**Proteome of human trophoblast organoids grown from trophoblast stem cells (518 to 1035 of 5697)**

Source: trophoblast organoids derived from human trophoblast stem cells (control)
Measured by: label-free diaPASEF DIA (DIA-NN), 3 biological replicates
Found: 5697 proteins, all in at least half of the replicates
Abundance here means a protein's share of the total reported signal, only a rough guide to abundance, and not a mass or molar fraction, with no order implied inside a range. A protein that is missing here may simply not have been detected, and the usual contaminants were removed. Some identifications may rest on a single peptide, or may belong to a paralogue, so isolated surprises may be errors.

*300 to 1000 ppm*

ACP1
ACTR3
ADH5
ALDH1A1/ALDH2
ALDH7A1
ANP32A
ANP32B
ANXA11
ANXA7
APOE
ARPC2
ARPC5
ATP2A2
ATP5F1E/ATP5F1EP2
ATP5MG
BANF1
CD59
CD63
CDH1
CNN3/CNN2
COPB1
COPG1
CORO1B
CRYZ
CTNNB1
CTNND1
CYB5R3
CYC1
DDX17
DHX15
DLST
DNAJA2
DNM1L
DPP4
EBP
EIF2S1
EIF3E
EIF4B
EPRS1
ERP44
GPX1
GSTM3/GSTM2/GSTM5
H3-7
HADHA
HADHB
HDAC1/HDAC2
HINT1
HNRNPH3/HNRNPH1/HNRNPH2
HYOU1
IPO7
ITGA6
ITGB4
JPT2
MACF1
MOGS
NLRP7/NLRP2
NUDCD1
NUP93
PCBP2
PDCD6IP
PDGFRB/KIT/PDGFRA/…
PFDN2
PFKL/PFKP
PGAM1
PGD
PGM1
PODXL
PPP2CB/PPP2CA
PSMA5
PSMB2
PSMB7
PSMC2
PSMC3
PSMD3
PSMD8
PSME1
REEP5
RPL28
RPS15
RRAS/RRAS2
RTN3
RUVBL1
SARNP
SARS1
SCD
SEC11A
SET
SHMT2
SLC16A3
SLC25A1
SLC25A13
SLC30A7
SLC44A2
SLC7A8
SPCS3
SRI
SSBP1
STARD10
STMN1/STMN2
STRAP
TBCA
TM9SF3
TMED5
TMEM43
TMX1
TPT1
TRIM28
TUBB2B
TXNDC17
UBE2L3/UBE2L5
UQCR10
USP14
VPS26A
XPO1
YBX1
ZYX

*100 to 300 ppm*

ABCE1
ABCF1
ACADVL
ACAT2
ACO2
ACOT7
ACOX1
ACSL3
ACTR1B/ACTR1A
AHSA1
AIMP2
AK2
ALDH2
ALDH4A1
ANXA13/ANXA11
AP1B1
AP2A1
APEH
APEX1
API5
APOO
APP/APLP2
ARCN1
ARF6
ARHGAP1
ARL1
ARL8A/ARL8B
ARL8B
ARPC1B
ARRB1
ATAD3B/ATAD3A/ATAD3C
ATP2A1/ATP2A2
ATP2B1/ATP2B4/ATP2B2/…
ATP5F1D
ATP5MK
ATP6V1A
ATP6V1B1/ATP6V1B2
ATP6V1B2
ATP6V1C1/ATP6V1C2
ATP6V1G1
BASP1
BOLA2
BUB3
BZW2
C1QBP
CACYBP
CAD
CALD1
CAND1
CAPN1
CAPN2
CAPRIN1
CAPS
CAPZA1
CARM1
CARS1
CAST
CD55
CDK2
CDV3
CELF1
CHMP4B
CKB
CLDN4/CLDN3/CLDN9/…
CLPB
CMPK1
CNN2
COL4A2
COLEC12
COLGALT1
COPE
COPG2/COPG1
COPZ1
CORO1C
COX5A
COX7C
CPNE1
CPNE3
CRKL
CTPS1
CTSD
CTSH
CYCS
CYP11A1
CYRIB/CYRIA
DAB2
DBI
DCTN2
DDB1
DDT/DDTL
DDX1
DDX21
DDX39B
DEK
DHCR7
DLAT
DLD
DNAJB1
DNAJC3
DNAJC8
DNM2/DNM1
DSG2
DYNC1I2
DYNLL1/DYNLL2
ECH1
ECI1
EDF1
EFTUD2
EHD1
EHD4
EIF2S2
EIF3A
EIF3B
EIF3C/EIF3CL
EIF3D
EIF3F
EIF3H
EIF3I
EIF3J
EIF3K
EIF3L
EIF4E
EIF4G3/EIF4G1
EIF4H
EIF5
EIF5B
ELAVL1
EML2
ENAH
ENSA/ARPP19
EPCAM
EPS8L2
ERG28
ERMP1
ERO1A
ERO1B/ERO1A
ETF1
ETHE1
EWSR1
FABP7
FAM3C
FARSA
FARSB
FEN1
FH
FKBP2
FN1
FUBP1
FXR1/FXR2/FMR1
G3BP1
GALE
GALNT2
GDF15
GFPT1
GFPT2/GFPT1
GLOD4
GLRX3
GM2A
GNAI2/GNAI3/GNAI1
GNB1/GNB2/GNB4
GNB2
GOT1
GRPEL1
GSR
GSS
HAS1
HDGF
HDLBP
HM13
HMGB2
HMGB3
HMOX1
HNRNPH2
HNRNPUL2
HSD17B1
HSD17B10
HSD17B12
HSD17B4
HSPA1L/HSPA2
HSPH1
IARS1
IDH2
IDH3A
IER5
ILF2
IMMT
IPO5
ITGA5
KIF5B
LAMA5
LAMP2
LASP1
LMNB1
LMNB2
LRPAP1
LTA4H
LUC7L2
LYPLA2
M6PR
MAGEA1/MAGEA4/MAGEA8/…
MAGOH/MAGOHB
MAGT1
MAN2A1
MANF
MAP2K2
MAP4
MAPK1
MAPK3/MAPK1
MAPRE1
MATR3
MBOAT7
MGST3
MLEC
MME
MT-ATP6
MT-CO1
MTAP
MTCH2
MTHFD1
MYDGF
MYO1C
NACA
NAP1L1/NAP1L4
NAP1L4
NARS1
NCLN
NDUFA4
NHERF1
NIBAN2
NIN/RRBP1
NIPSNAP1
NLRP2
NOMO3/NOMO1/NOMO2
NOP56
NPC2
NRAS/HRAS/KRAS
NSFL1C
NUDC
NUDT21
OAT
OCIAD1
OGDH
OLA1
OSTF1
PACSIN2
PAFAH1B1
PAK2
PAK3/PAK1/PAK2
PCYOX1
PDCD10
PDHA1
PDHB
PDLIM5
PDXDC1
PGLS
PGM2
PGM3
PGRMC1
PLIN3
PNP
POR
PPP2R2A/PPP2R2C
PRDX4
PRPF19
PSAT1
PSIP1/HDGF/HDGFL2/…
PSMA2
PSMA3
PSMB4
PSMB5
PSMC4
PSMC5
PSMC6
PSMD11
PSMD12
PSMD13
PSMD14
PSMD2
PSMD4
PSMD6
PSMD7
PSPC1
PYGL/PYGB/PYGM
QARS1
RAB14
RAB18
RAB1B
RAB35
RAB5C
RALB
RALY
RANGAP1
RASA1
RBM39
RBMX/RBMXL1
RCC1
RDX
RER1
REXO2
RNPEP
RNPS1
RP2
RPL37A/RPL37AP8
RPL39/RPL39P5
RPS24
RRBP1
RSL1D1
RTCB
RUVBL2
SAP18
SCP2
SDHA
SEC22B
SEC23B
SEC31A
SEPTIN11
SEPTIN2
SEPTIN7/SEPTIN14
SEPTIN9
SF1
SF3B1
SF3B2
SF3B3
SH3GLB1
SH3GLB2
SHTN1
SLC25A24
SLC7A5/SLC7A6/SLC7A7
SNRNP70
SNRPA
SNRPA1
SNRPB2/SNRPA
SNRPD1
SNU13
SNX3
SNX5
SNX6
SOD1
SPINT1
SPTAN1
SPTBN1
SPTBN2/SPTB/SPTBN1
SRM
SRP9
SRSF6
SSB
SSR4
STK3
STOML2
STT3B
STXBP2
SUMO1P1/SUMO1
SYNCRIP
SYNGR2
TARDBP
TARS1
TARS3/TARS1
TECR
TES
TFAM
THRAP3
TIA1/TIAL1
TIGAR
TINAGL1
TLN1
TM9SF2
TMA7/TMA7B
TMBIM1
TMED2
TMEM109
TMEM167A
TMEM33
TMEM97
TMPO
TNPO1
TOP1/TOP1MT
TPD52
TPP2
TRAM1
TRPV2
TSTD1
TUT4
TXNDC5
U2AF2
UBE2M
UPP1
UQCRB
UQCRC2
UQCRQ
USO1
USP5
VAMP8
VAPB/VAPA
VARS1
VASP
VDAC3
VPS29
WDR81
YAP1
YARS1
YBX3/YBX1/YBX2
ZMPSTE24